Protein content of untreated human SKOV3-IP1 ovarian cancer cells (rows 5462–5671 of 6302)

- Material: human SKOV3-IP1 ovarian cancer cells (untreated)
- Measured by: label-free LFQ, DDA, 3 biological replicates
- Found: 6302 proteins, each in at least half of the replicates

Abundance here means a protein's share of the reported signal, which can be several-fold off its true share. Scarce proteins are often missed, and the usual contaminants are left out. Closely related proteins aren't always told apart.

Rank	Symbol	Protein id	Name	Amount (ppm)	Found in
5462	CASP2	P42575	Caspase-2	3	3/3
5463	TOMM7	Q9P0U1	Mitochondrial import receptor subunit TOM7 homolog	3	3/3
5464	WDR48	Q8TAF3	WD repeat-containing protein 48	3	3/3
5465	HCFC2	Q9Y5Z7	Host cell factor 2	3	3/3
5466	KCTD15	Q96SI1	BTB/POZ domain-containing protein KCTD15	3	3/3
5467	DTL	Q9NZJ0	Denticleless protein homolog	3	3/3
5468	PDCL	Q13371	Phosducin-like protein	3	3/3
5469	SLC20A2	Q08357	Sodium-dependent phosphate transporter 2	3	3/3
5470	CTNNBIP1	Q9NSA3	Beta-catenin-interacting protein 1	3	3/3
5471	TGFBI	Q15582	Transforming growth factor-beta-induced protein ig-h3	3	3/3
5472	ATAT1	Q5SQI0	Alpha-tubulin N-acetyltransferase 1	3	3/3
5473	PPP3CC	P48454	Serine/threonine-protein phosphatase 2B catalytic subunit gamma isoform	3	3/3
5474	INO80C	Q6PI98	INO80 complex subunit C	3	3/3
5475	GCHFR	P30047	GTP cyclohydrolase 1 feedback regulatory protein	3	2/3
5476	BIRC2	Q13490	Baculoviral IAP repeat-containing protein 2	3	3/3
5477	ESCO2	Q56NI9	N-acetyltransferase ESCO2	3	3/3
5478	ZBTB10	Q96DT7	Zinc finger and BTB domain-containing protein 10	3	3/3
5479	ATP6V0A2	Q9Y487	V-type proton ATPase 116 kDa subunit a 2	3	3/3
5480	BRPF1	P55201	Peregrin	3	3/3
5481	FBXW9	Q5XUX1	F-box/WD repeat-containing protein 9	2.9	3/3
5482	ZNRF2	Q8NHG8	E3 ubiquitin-protein ligase ZNRF2	2.9	2/3
5483	FGFBP1	Q14512	Fibroblast growth factor-binding protein 1	2.9	2/3
5484	VPS72	Q15906	Vacuolar protein sorting-associated protein 72 homolog	2.9	2/3
5485	VEZT	Q9HBM0	Vezatin	2.9	3/3
5486	XYLT2	Q9H1B5	Xylosyltransferase 2	2.9	3/3
5487	MXRA7	P84157	Matrix-remodeling-associated protein 7	2.9	3/3
5488	TTL	Q8NG68	Tubulin--tyrosine ligase	2.9	3/3
5489	ZNF800	Q2TB10	Zinc finger protein 800	2.9	3/3
5490	MAPKAPK5	Q8IW41	MAP kinase-activated protein kinase 5	2.9	3/3
5491	IFT20	Q8IY31	Intraflagellar transport protein 20 homolog	2.9	3/3
5492	ACAD10	Q6JQN1	Acyl-CoA dehydrogenase family member 10	2.9	3/3
5493	PPCDC	Q96CD2	Phosphopantothenoylcysteine decarboxylase	2.9	3/3
5494	INPP4A	Q96PE3	Inositol polyphosphate-4-phosphatase type I A	2.9	3/3
5495	C5orf24	Q7Z6I8	UPF0461 protein C5orf24	2.9	3/3
5496	SLC12A7	Q9Y666	Solute carrier family 12 member 7	2.9	2/3
5497	CROT	Q9UKG9	Peroxisomal carnitine O-octanoyltransferase	2.9	3/3
5498	NAT14	Q8WUY8	Probable N-acetyltransferase 14	2.9	3/3
5499	AMD1	P17707	S-adenosylmethionine decarboxylase proenzyme	2.9	3/3
5500	RPP14	O95059	Ribonuclease P protein subunit p14	2.9	3/3
5501	RNF126	Q9BV68	E3 ubiquitin-protein ligase RNF126	2.9	3/3
5502	TMEM161A	Q9NX61	Transmembrane protein 161A	2.9	3/3
5503	MARVELD2	Q8N4S9	MARVEL domain-containing protein 2	2.9	3/3
5504	TMEM185B/TMEM185A	Q9H7F4	Transmembrane protein 185B	2.9	3/3
5505	SVIP	Q8NHG7	Small VCP/p97-interacting protein	2.9	3/3
5506	DENND5A	Q6IQ26	DENN domain-containing protein 5A	2.9	3/3
5507	RABIF	P47224	Guanine nucleotide exchange factor MSS4	2.9	3/3
5508	PEX5	P50542	Peroxisomal targeting signal 1 receptor	2.9	3/3
5509	AGO3/AGO4	Q9H9G7	Protein argonaute-3	2.9	3/3
5510	RNF170	Q96K19	E3 ubiquitin-protein ligase RNF170	2.9	3/3
5511	NDOR1	Q9UHB4	NADPH-dependent diflavin oxidoreductase 1	2.9	3/3
5512	SUFU	Q9UMX1	Suppressor of fused homolog	2.9	3/3
5513	PXMP2	Q9NR77	Peroxisomal membrane protein 2	2.9	3/3
5514	CHKB	Q9Y259	Choline/ethanolamine kinase	2.8	3/3
5515	PCYOX1L	Q8NBM8	Prenylcysteine oxidase 1-like	2.8	3/3
5516	GLCCI1	Q86VQ1	Glucocorticoid-induced transcript 1 protein	2.8	3/3
5517	GAS2L3	Q86XJ1	GAS2-like protein 3	2.8	3/3
5518	CAPN7	Q9Y6W3	Calpain-7	2.8	2/3
5519	FAT1	Q14517	Protocadherin Fat 1	2.8	3/3
5520	RABL2A/RABL2B	Q9UBK7	Rab-like protein 2A	2.8	3/3
5521	PPP6R2	O75170	Serine/threonine-protein phosphatase 6 regulatory subunit 2	2.8	2/3
5522	SREK1IP1	Q8N9Q2	Protein SREK1IP1	2.8	3/3
5523	DPH2	Q9BQC3	2-(3-amino-3-carboxypropyl)histidine synthase subunit 2	2.8	2/3
5524	SDHAF4	Q5VUM1	Succinate dehydrogenase assembly factor 4, mitochondrial	2.8	3/3
5525	FAIM	Q9NVQ4	Fas apoptotic inhibitory molecule 1	2.8	3/3
5526	TRMT13	Q9NUP7	tRNA:m(4)X modification enzyme TRM13 homolog	2.8	3/3
5527	ABCD1	P33897	ATP-binding cassette sub-family D member 1	2.8	3/3
5528	OTUD5	Q96G74	OTU domain-containing protein 5	2.8	3/3
5529	RPP25L	Q8N5L8	Ribonuclease P protein subunit p25-like protein	2.8	3/3
5530	MMTAG2	Q9BU76	Multiple myeloma tumor-associated protein 2	2.8	3/3
5531	ISYNA1	Q9NPH2	Inositol-3-phosphate synthase 1	2.8	3/3
5532	HLCS	P50747	Biotin--protein ligase	2.8	3/3
5533	PCDHGA10/PCDHGA4	Q9Y5H3	Protocadherin gamma-A10	2.8	2/3
5534	TBC1D22A	Q8WUA7	TBC1 domain family member 22A	2.8	2/3
5535	RAB33B	Q9H082	Ras-related protein Rab-33B	2.8	3/3
5536	BAG4	O95429	BAG family molecular chaperone regulator 4	2.8	3/3
5537	PRPF18	Q99633	Pre-mRNA-splicing factor 18	2.8	3/3
5538	CEP83	Q9Y592	Centrosomal protein of 83 kDa	2.8	3/3
5539	UBP1	Q9NZI7	Upstream-binding protein 1	2.8	3/3
5540	MYO10	Q9HD67	Unconventional myosin-X	2.7	3/3
5541	FAM76B	Q5HYJ3	Protein FAM76B	2.7	3/3
5542	LIG4	P49917	DNA ligase 4	2.7	3/3
5543	HOMER1	Q86YM7	Homer protein homolog 1	2.7	3/3
5544	AGPAT4	Q9NRZ5	1-acyl-sn-glycerol-3-phosphate acyltransferase delta	2.7	3/3
5545	ALG6	Q9Y672	Dolichyl pyrophosphate Man9GlcNAc2 alpha-1,3-glucosyltransferase	2.7	3/3
5546	TAF9B	Q9HBM6	Transcription initiation factor TFIID subunit 9B	2.7	3/3
5547	TADA1	Q96BN2	Transcriptional adapter 1	2.7	3/3
5548	UBIAD1	Q9Y5Z9	UbiA prenyltransferase domain-containing protein 1	2.7	3/3
5549	TBC1D20	Q96BZ9	TBC1 domain family member 20	2.7	3/3
5550	FBLN2	P98095	Fibulin-2	2.7	3/3
5551	CCNL2	Q96S94	Cyclin-L2	2.7	3/3
5552	YIPF6	Q96EC8	Protein YIPF6	2.7	3/3
5553	PALM2AKAP2	Q9Y2D5	PALM2-AKAP2 fusion protein	2.7	2/3
5554	TBC1D2B	Q9UPU7	TBC1 domain family member 2B	2.7	3/3
5555	ATR	Q13535	Serine/threonine-protein kinase ATR	2.7	3/3
5556	PINX1	Q96BK5	PIN2/TERF1-interacting telomerase inhibitor 1	2.7	2/3
5557	NFKBIB	Q15653	NF-kappa-B inhibitor beta	2.7	3/3
5558	RAB3IP	Q96QF0	Rab-3A-interacting protein	2.7	3/3
5559	CPQ	Q9Y646	Carboxypeptidase Q	2.7	3/3
5560	CHD2	O14647	Chromodomain-helicase-DNA-binding protein 2	2.7	3/3
5561	PROCR	Q9UNN8	Endothelial protein C receptor	2.7	3/3
5562	AFAP1	Q8N556	Actin filament-associated protein 1	2.7	3/3
5563	P3H3	Q8IVL6	Prolyl 3-hydroxylase 3	2.7	3/3
5564	DVL2	O14641	Segment polarity protein dishevelled homolog DVL-2	2.7	3/3
5565	DTWD2	Q8NBA8	tRNA-uridine aminocarboxypropyltransferase 2	2.7	3/3
5566	WDR37	Q9Y2I8	WD repeat-containing protein 37	2.7	3/3
5567	PTRH1	Q86Y79	Peptidyl-tRNA hydrolase	2.7	3/3
5568	TYW5	A2RUC4	tRNA wybutosine-synthesizing protein 5	2.7	3/3
5569	PGM2L1	Q6PCE3	Glucose 1,6-bisphosphate synthase	2.7	3/3
5570	PRMT9	Q6P2P2	Protein arginine N-methyltransferase 9	2.7	3/3
5571	SLC25A15	Q9Y619	Mitochondrial ornithine transporter 1	2.7	3/3
5572	GPS2	Q13227	G protein pathway suppressor 2	2.7	3/3
5573	CRTC2	Q53ET0	CREB-regulated transcription coactivator 2	2.7	3/3
5574	GLT8D1	Q68CQ7	Glycosyltransferase 8 domain-containing protein 1	2.7	3/3
5575	PRKCZ	Q05513	Protein kinase C zeta type	2.7	3/3
5576	DCAF4	Q8WV16	DDB1- and CUL4-associated factor 4	2.6	3/3
5577	HUS1	O60921	Checkpoint protein HUS1	2.6	3/3
5578	DMAC2L	Q99766	ATP synthase subunit s, mitochondrial	2.6	3/3
5579	C3	P01024	Complement C3	2.6	3/3
5580	GALNT4	Q8N4A0	Polypeptide N-acetylgalactosaminyltransferase 4	2.6	3/3
5581	ZCRB1	Q8TBF4	Zinc finger CCHC-type and RNA-binding motif-containing protein 1	2.6	3/3
5582	FADS3	Q9Y5Q0	Fatty acid desaturase 3	2.6	3/3
5583	HDAC3	O15379	Histone deacetylase 3	2.6	3/3
5584	KLHL11	Q9NVR0	Kelch-like protein 11	2.6	3/3
5585	GORASP1	Q9BQQ3	Golgi reassembly-stacking protein 1	2.6	3/3
5586	TDP1	Q9NUW8	Tyrosyl-DNA phosphodiesterase 1	2.6	3/3
5587	NCBP3	Q53F19	Nuclear cap-binding protein subunit 3	2.6	3/3
5588	TMEM38B	Q9NVV0	Trimeric intracellular cation channel type B	2.6	2/3
5589	MLF2	Q15773	Myeloid leukemia factor 2	2.6	3/3
5590	ELP5	Q8TE02	Elongator complex protein 5	2.6	3/3
5591	ADCY6	O43306	Adenylate cyclase type 6	2.6	3/3
5592	STEAP3	Q658P3	Metalloreductase STEAP3	2.6	3/3
5593	DCLK1	O15075	Serine/threonine-protein kinase DCLK1	2.6	3/3
5594	MAP9	Q49MG5	Microtubule-associated protein 9	2.6	3/3
5595	MBD1	Q9UIS9	Methyl-CpG-binding domain protein 1	2.6	3/3
5596	AS3MT	Q9HBK9	Arsenite methyltransferase	2.6	3/3
5597	SLC39A6	Q13433	Zinc transporter ZIP6	2.6	3/3
5598	TPRN	Q4KMQ1	Taperin	2.6	3/3
5599	SETD7	Q8WTS6	Histone-lysine N-methyltransferase SETD7	2.6	3/3
5600	FARS2	O95363	Phenylalanine--tRNA ligase, mitochondrial	2.5	3/3
5601	PSRC1	Q6PGN9	Proline/serine-rich coiled-coil protein 1	2.5	3/3
5602	FAM111B	Q6SJ93	Serine protease FAM111B	2.5	3/3
5603	KHDC4	Q7Z7F0	KH homology domain-containing protein 4	2.5	3/3
5604	RAB27B	O00194	Ras-related protein Rab-27B	2.5	3/3
5605	MID1	O15344	E3 ubiquitin-protein ligase Midline-1	2.5	3/3
5606	SLC30A9	Q6PML9	Proton-coupled zinc antiporter SLC30A9, mitochondrial	2.5	3/3
5607	ICE1	Q9Y2F5	Little elongation complex subunit 1	2.5	2/3
5608	CHCHD1	Q96BP2	Small ribosomal subunit protein mS37	2.5	3/3
5609	RIGI	O95786	Antiviral innate immune response receptor RIG-I	2.5	2/3
5610	MTCL2	O94964	Microtubule cross-linking factor 2	2.5	3/3
5611	LDB1/LDB2	Q86U70	LIM domain-binding protein 1	2.5	3/3
5612	PCCB	P05166	Propionyl-CoA carboxylase beta chain, mitochondrial	2.5	3/3
5613	RBPJ	Q06330	Recombining binding protein suppressor of hairless	2.5	3/3
5614	SDR39U1	Q9NRG7	Epimerase family protein SDR39U1	2.5	3/3
5615	SLCO4A1	Q96BD0	Solute carrier organic anion transporter family member 4A1	2.5	3/3
5616	POP4	O95707	Ribonuclease P protein subunit p29	2.5	3/3
5617	RBM45	Q8IUH3	RNA-binding protein 45	2.5	3/3
5618	GDAP2	Q9NXN4	Ganglioside-induced differentiation-associated protein 2	2.5	3/3
5619	INTS2	Q9H0H0	Integrator complex subunit 2	2.5	3/3
5620	ARLN	Q8WVX3	Sarcoplasmic/endoplasmic reticulum calcium ATPase regulator ARLN	2.5	3/3
5621	PAN2	Q504Q3	PAN2-PAN3 deadenylation complex catalytic subunit PAN2	2.5	3/3
5622	LPIN1	Q14693	Phosphatidate phosphatase LPIN1	2.5	3/3
5623	SUPT7L	O94864	STAGA complex 65 subunit gamma	2.5	2/3
5624	PHKA2	P46019	Phosphorylase b kinase regulatory subunit alpha, liver isoform	2.5	3/3
5625	CNTNAP1	P78357	Contactin-associated protein 1	2.5	3/3
5626	TARBP2	Q15633	RISC-loading complex subunit TARBP2	2.5	3/3
5627	TNFRSF10A	O00220	Tumor necrosis factor receptor superfamily member 10A	2.5	3/3
5628	NCOA6	Q14686	Nuclear receptor coactivator 6	2.5	2/3
5629	TOM1L2	Q6ZVM7	TOM1-like protein 2	2.4	3/3
5630	SIKE1	Q9BRV8	Suppressor of IKBKE 1	2.4	2/3
5631	ALG13	Q9NP73	UDP-N-acetylglucosamine transferase subunit ALG13	2.4	3/3
5632	RNF31	Q96EP0	E3 ubiquitin-protein ligase RNF31	2.4	3/3
5633	MLLT1	Q03111	Protein ENL	2.4	3/3
5634	SNIP1	Q8TAD8	Smad nuclear-interacting protein 1	2.4	3/3
5635	STX16	O14662	Syntaxin-16	2.4	3/3
5636	NDST1	P52848	Bifunctional heparan sulfate N-deacetylase/N-sulfotransferase 1	2.4	3/3
5637	RNF5	Q99942	E3 ubiquitin-protein ligase RNF5	2.4	3/3
5638	EMC10	Q5UCC4	ER membrane protein complex subunit 10	2.4	3/3
5639	THAP11	Q96EK4	THAP domain-containing protein 11	2.4	3/3
5640	AUH	Q13825	Methylglutaconyl-CoA hydratase, mitochondrial	2.4	3/3
5641	TECPR2	O15040	Tectonin beta-propeller repeat-containing protein 2	2.4	2/3
5642	FUCA1	P04066	Tissue alpha-L-fucosidase	2.4	3/3
5643	WDR55	Q9H6Y2	WD repeat-containing protein 55	2.4	3/3
5644	ACAD8	Q9UKU7	Isobutyryl-CoA dehydrogenase, mitochondrial	2.4	3/3
5645	ATF2	P15336	Cyclic AMP-dependent transcription factor ATF-2	2.4	3/3
5646	CCNDBP1	O95273	Cyclin-D1-binding protein 1	2.4	3/3
5647	PCDHB2	Q9Y5E7	Protocadherin beta-2	2.4	3/3
5648	CIAO3	Q9H6Q4	Cytosolic iron-sulfur assembly component 3	2.4	3/3
5649	EEPD1	Q7L9B9	Endonuclease/exonuclease/phosphatase family domain-containing protein 1	2.4	3/3
5650	IFT27	Q9BW83	Intraflagellar transport protein 27 homolog	2.4	3/3
5651	C8orf82	Q6P1X6	UPF0598 protein C8orf82	2.4	3/3
5652	TBCK	Q8TEA7	TBC domain-containing protein kinase-like protein	2.4	3/3
5653	CEP350	Q5VT06	Centrosome-associated protein 350	2.4	3/3
5654	PRKAG2	Q9UGJ0	5'-AMP-activated protein kinase subunit gamma-2	2.4	3/3
5655	HDDC3	Q8N4P3	Guanosine-3',5'-bis(diphosphate) 3'-pyrophosphohydrolase MESH1	2.4	3/3
5656	UGGT2	Q9NYU1	UDP-glucose:glycoprotein glucosyltransferase 2	2.4	2/3
5657	KATNAL1	Q9BW62	Katanin p60 ATPase-containing subunit A-like 1	2.4	3/3
5658	USP4	Q13107	Ubiquitin carboxyl-terminal hydrolase 4	2.3	3/3
5659	MCUB	Q9NWR8	Calcium uniporter regulatory subunit MCUb, mitochondrial	2.3	3/3
5660	MSRB2	Q9Y3D2	Methionine-R-sulfoxide reductase B2, mitochondrial	2.3	3/3
5661	IDO1	P14902	Indoleamine 2,3-dioxygenase 1	2.3	2/3
5662	CERCAM	Q5T4B2	Inactive glycosyltransferase 25 family member 3	2.3	3/3
5663	TANK	Q92844	TRAF family member-associated NF-kappa-B activator	2.3	3/3
5664	HOXB8	P17481	Homeobox protein Hox-B8	2.3	3/3
5665	CABIN1	Q9Y6J0	Calcineurin-binding protein cabin-1	2.3	3/3
5666	PMM1	Q92871	Phosphomannomutase 1	2.3	2/3
5667	GNG5	P63218	Guanine nucleotide-binding protein G(I)/G(S)/G(O) subunit gamma-5	2.3	3/3
5668	HDAC6	Q9UBN7	Protein deacetylase HDAC6	2.3	3/3
5669	ECM1	Q16610	Extracellular matrix protein 1	2.3	3/3
5670	RIPOR1	Q6ZS17	Rho family-interacting cell polarization regulator 1	2.3	2/3
5671	WDR89	Q96FK6	WD repeat-containing protein 89	2.3	3/3